# Rotatin (Rttn), Mus musculus [Q8R4Y8]

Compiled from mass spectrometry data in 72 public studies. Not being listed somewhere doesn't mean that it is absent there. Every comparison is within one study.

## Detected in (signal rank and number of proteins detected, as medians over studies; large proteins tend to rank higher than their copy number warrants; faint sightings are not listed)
T-cell blasts: #480 of 4100 (1 study)
spleen: #750 of 7400 (4 studies, 110 to 4500)
Pfa1 cells: #640 of 4100 (1 study)
cytotoxic T cells: #840 of 6400 (4 studies, 770 to 960)
Ba/F3 cells: #750 of 4900 (1 study)
3T3-L1 adipocytes: #640 of 3000 (1 study)
spinal cord stem cell cultures: #1100 of 7700 (1 study)
MIN6 cells: #660 of 3000 (1 study)
immortalized bone marrow-derived macrophages: #840 of 4000 (2 studies, 470 to 1200)
stomach: #1200 of 7100 (1 study)
embryonic stem cells: #1100 of 5600 (11 studies, middle half 690 to 1500)
head: #1100 of 5800 (1 study)
bone marrow pro/pre-B cells: #1100 of 4200 (1 study)
LM3 cells: #1400 of 5800 (1 study)
AML cells: #1400 of 5600 (1 study)
bEnd.3 cells: #1400 of 5600 (1 study)
intestinal organoids: #1300 of 4600 (1 study)
embryo: #1500 of 5400 (2 studies, 1000 to 2000)
preosteoclasts: #1500 of 5600 (1 study)
neocortex: #1500 of 5100 (1 study)
colon: #2100 of 9400 (2 studies, 130 to 4000)
gastruloids: #1500 of 5000 (1 study)
fibroblasts: #1500 of 4800 (1 study)
BV-2 cells: #1900 of 7100 (2 studies, 330 to 3500)
lung tumor: #1900 of 5500 (1 study)
activated B cells: #2300 of 7800 (2 studies, 480 to 4200)
activated splenocytes: #2100 of 5000 (1 study)
bone marrow monocytes: #1900 of 4100 (1 study)
B cells: #3100 of 6800 (2 studies, 2900 to 3200)
IMG microglial cells: #3400 of 7700 (2 studies, 1500 to 5300)
LLC cells: #2900 of 5500 (1 study)
blood progenitor cells: #3700 of 8300 (1 study)
spleen B cells: #3400 of 5900 (2 studies, 2700 to 4100)
large intestine: #4200 of 7300 (1 study)
cultured microglia: #4200 of 7000 (1 study)
lymph node T cells: #4300 of 7000 (1 study)
CD4+ T cells: #3900 of 5600 (1 study)
bone marrow inflammatory monocytes: #4300 of 6700 (1 study)
CD8+ T cells: #4400 of 6800 (5 studies, 460 to 5100)
Th2 cells: #4700 of 7100 (1 study)
glomeruli: #6700 of 9700 (1 study)

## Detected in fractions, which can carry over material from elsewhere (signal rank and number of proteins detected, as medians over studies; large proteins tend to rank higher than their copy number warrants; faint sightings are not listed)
bone marrow, cytoplasm: #530 of 7300 (1 study)
adipocytes, extracellular vesicles: #440 of 1800 (1 study)
T-cell blasts, exosomes: #630 of 3100 (1 study)
T-cell blasts, T-cell immunological synaptosomes: #700 of 3300 (1 study)
bone marrow, membranes: #1100 of 8500 (1 study)

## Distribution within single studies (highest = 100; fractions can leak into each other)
BV-2 cells 100, cultured microglia 54, microglia 20
stomach 100, large intestine 16, spleen 12
fractions of neural stem cells: cytosol 100, whole 63, nucleus 35

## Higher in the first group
LPS + IL-4 stimulation vs naive, in primary B cells from mouse lymph nodes, activated in culture: 2.3x (n=3)
activated vs naive, in primary B cells from mouse lymph nodes: 9.2x (n=3)
anti-CD40 + IL-4 (40 h) vs naive, in B cells purified from lymph nodes of adult C57BL/6 mice: 3.4x (n=3)
anti-IgM + anti-CD40 (40 h) vs naive, in B cells purified from lymph nodes of adult C57BL/6 mice: 7.1x (n=3)
anti-IgM + anti-CD40 + IL-4 (40 h) vs naive, in B cells purified from lymph nodes of adult C57BL/6 mice: 4.2x (n=3)
Igf2 GGCT motif deletion vs wild type, in C2C12 mouse myoblast cell lysates: 1.7x
CD3/CD28 stimulation for 48 h vs not stimulated, Foxk1 knockout, in CD8+ T cells from wild-type mice: 2.3x (n=4)
day 3 vs day 0 of reprogramming, wild-type, in mouse embryonic fibroblasts and early iPSC colonies during reprogramming with Yamanaka factors: quantified only in WT day 3 (n=3)
Lonp1 siRNA knockdown (48 h) vs non-targeting siRNA, in immortalized mouse embryonic fibroblasts: quantified only in LONP1 KD (n=3)
Clpp knockout plus Lonp1 knockdown vs control, in immortalized mouse embryonic fibroblasts: quantified only in CLPP KO + LONP1 KD (n=3)
Lonp1 siRNA knockdown vs non-targeting siRNA, both in Clpp knockout cells, in immortalized mouse embryonic fibroblasts: quantified only in CLPP KO + LONP1 KD (n=3)
epiblast-like stem cells (72 h) vs 2iL ground state, in mouse E14Tg2a embryonic stem cells: 1.9x (n=3)
2iL to serum/LIF for 1 day vs 2iL, in mouse E14Tg2a embryonic stem cells: 1.9x (n=3)
2iL to serum/LIF for 3 days vs 2iL, in mouse E14Tg2a embryonic stem cells: 1.6x (n=3)
Ndufs4 knockout vs non-targeting control, in allograft tumors of mouse melanoma cells grown in C57BL/6 mice: 1.6x (n=4)
round spermatids vs late diplotene spermatocytes, in sorted male germ cells from mouse testis: 2.1x (n=3)

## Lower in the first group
4 weeks vs 1 week of age, in spleen of C57BL/6J mice: 1.6x (n=10)

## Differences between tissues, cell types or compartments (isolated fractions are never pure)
GFP-positive interneurons vs GFP-negative cells, both from sham mice, in Mus musculus: 2.6x higher (n=6)
nucleus vs whole cell input, in mouse neural stem cells: 1.8x lower (n=4)
nucleus vs cytosol, in mouse neural stem cells: 2.9x lower (n=4)

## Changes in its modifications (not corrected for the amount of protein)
S302 and/or S306 phosphorylation (Q8R4Y8): 1-NM-PP1 vs DMSO pretreatment, both with 4OHT induction, in Erk1-knockout, Erk2-null mouse embryonic stem cells expressing analogue-sensitive Erk2 Q103A and inducible cRAF-ErT2: 1.4x lower (n=3)